# HNRNPF (Heterogeneous nuclear ribonucleoprotein F) in Sus scrofa [F1RG16]

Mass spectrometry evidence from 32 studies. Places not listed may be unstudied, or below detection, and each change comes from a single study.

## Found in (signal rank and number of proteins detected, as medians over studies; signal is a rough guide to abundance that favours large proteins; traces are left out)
endometrium  #97 of 5100 (1 study)
peripheral blood mononuclear cells  #91 of 2800 (1 study)
proximal colon  #110 of 3500 (1 study)
cecum  #130 of 3500 (1 study)
pancreatic ductal organoids  #210 of 8300 (1 study)
distal colon  #150 of 3200 (1 study)
airway leukocytes  #150 of 2400 (1 study)
lung  #200 of 4200 (2 studies, 160 to 230)
ileum  #170 of 3300 (1 study)
jejunum  #200 of 3500 (1 study)
IPEC-J2 cells  #160 of 2000 (1 study)
lung lower lobe  #200 of 3200 (1 study)
pancreas  #300 of 6500 (2 studies, 210 to 400)
lung upper lobe  #210 of 2900 (1 study)
stomach pylorus  #230 of 3000 (1 study)
IPEC-J2 cells (Sus scrofa with Salmonella enterica)  #200 of 2100 (1 study)
duodenum  #260 of 3500 (1 study)
granulosa cells  #300 of 3700 (2 studies, 200 to 410)
lung  #310 of 2800 (2 studies, 170 to 440)
stomach fundus  #310 of 2400 (1 study)
anterior pituitary cells  #570 of 6400 (1 study)
small intestine submucosa  #280 of 1300 (1 study)
liver  #510 of 3700 (2 studies, 400 to 620)
breast  #410 of 2200 (1 study)
vocal fold  #390 of 1600 (1 study)
kidney  #590 of 3300 (1 study)
glomerulus  #410 of 1400 (1 study)
bladder urothelium  #280 of 490 (1 study)
right atrium  #930 of 5200 (1 study)
left atrium  #1000 of 5200 (1 study)
heart  #570 of 1400 (1 study)
right ventricle  #1100 of 5000 (1 study)
left ventricle  #1300 of 5000 (1 study)
heart left ventricle  #920 of 2400 (2 studies, 630 to 1200)
skeletal muscle  #1000 of 3000 (1 study)
caudate nucleus  #1400 of 5100 (1 study)
artery  #1000 of 2100 (1 study)
heart  #1200 of 2400 (1 study)
fermented sausage (Sus scrofa with Lactococcus lactis)  #1200 of 1900 (1 study)
cerebral cortex  #2100 of 4600 (1 study)

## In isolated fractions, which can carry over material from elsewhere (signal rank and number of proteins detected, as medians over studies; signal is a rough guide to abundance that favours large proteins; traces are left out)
small intestine, decellularized extracellular matrix  #52 of 220 (1 study)
stomach, decellularized extracellular matrix  #94 of 660 (1 study)
breast, decellularized extracellular matrix  #300 of 1300 (1 study)
liver, microsomes  #410 of 1600 (1 study)